Title: TNFRSF18, Tumor necrosis factor receptor superfamily member 18, Homo sapiens [Q9Y5U5]

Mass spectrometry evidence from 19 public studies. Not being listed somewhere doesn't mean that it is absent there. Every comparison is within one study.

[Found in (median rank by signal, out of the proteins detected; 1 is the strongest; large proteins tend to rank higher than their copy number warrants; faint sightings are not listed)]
CD8+ T cells [rank 1400 of 2900 (1 study)]
CD4+ T cells [rank 3100 of 7700 (2 studies, 2400 to 3700)]
T cells [rank 2600 of 5300 (2 studies, 2300 to 2900)]
22Rv1 cells [rank 4000 of 7000 (2 studies, 3500 to 4500)]
CD4+ CAR-T cells [rank 3400 of 5100 (1 study)]
KG-1a cells [rank 3900 of 6000 (1 study)]
MCF7 cells [rank 5100 of 8900 (1 study)]
HEK293 cells [rank 6700 of 11000 (1 study)]

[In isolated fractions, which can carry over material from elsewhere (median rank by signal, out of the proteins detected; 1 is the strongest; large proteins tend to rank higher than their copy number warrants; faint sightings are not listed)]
C91/PL cells, virions (Homo sapiens with Human T-lymphotropic virus 1) [rank 180 of 2100 (1 study)]

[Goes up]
22Rv1 prostate cancer cells vs benign RWPE-1 cells, both in MEM — human 22Rv1 prostate cancer cells vs human RWPE-1 benign prostate epithelial cells — quantified only in 22Rv1 (n=3)
tazemetostat vs DMSO, wild-type HIV-1 infection — human CD4+ T cells infected in vitro with wild-type HIV-1 — 3x (n=6)
squamous cell carcinoma vs adenocarcinoma — early-stage non-small cell lung cancer tumours — 1.6x (n=32)
stimulation (anti-CD3/CD28, IL-12, IL-18, 18 h) vs IL-2 only — IL-2 expanded human MAIT cells isolated from blood and cultured — 1.5x (n=4)
PC3 prostate cancer cells vs benign RWPE-1 cells, both in MEM — human PC3 prostate cancer cells vs human RWPE-1 benign prostate epithelial cells — quantified only in PC3 (n=3)

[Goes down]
TWS119 (7 µmol/L) vs DMSO — chronically stimulated human primary CD8+ T cells expanded in culture — 2.1x (n=3)
auxin-induced UPF1 depletion (24 h) vs DMSO — human HCT116 cells with auxin-inducible degron-tagged UPF1 — 1.6x (n=4)
10 µM DUBTAC A1 (48 h) vs DMSO — human Huh7 cells — 1.8x (n=3)
ZNF217 knockout vs wild type — human RC-K8 lymphoma cell clones — 2.9x (n=4)

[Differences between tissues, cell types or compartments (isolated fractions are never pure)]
small extracellular vesicles vs cell lysate — human SW620 colorectal cancer cells — quantified only in SW620 sEV (n=3)